Fasting plasma metabolites in normal-weight women after one month on a eucaloric high-fat diet (negative-mode LC-MS)

Healthy normal-weight women ate only provided food for about a month, on a diet supplying roughly 48% of calories from fat while keeping total calories matched to their needs, so weight did not change. Fasting plasma taken at the end of the diet was compared with plasma from the same women before it. The study asked whether dietary fat alone reproduces the reduced pituitary gonadotropin output seen in obesity.

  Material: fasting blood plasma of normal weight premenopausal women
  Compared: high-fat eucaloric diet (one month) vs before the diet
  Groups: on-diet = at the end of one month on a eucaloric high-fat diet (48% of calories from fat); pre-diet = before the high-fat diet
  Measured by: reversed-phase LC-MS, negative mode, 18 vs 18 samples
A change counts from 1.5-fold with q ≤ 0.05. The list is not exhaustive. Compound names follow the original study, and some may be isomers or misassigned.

Of 65 compounds compared, 1 was higher and none lower in “on-diet” than in “pre-diet”.

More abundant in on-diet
{"Metabolite": "2-Hydroxyglutaric acid or Citramalic acid", "Factor": "1.6x", "Same direction in": "15/18"}

The feature that rose cannot be resolved between 2-hydroxyglutarate and its isomer citramalate, so which of the two rose is uncertain.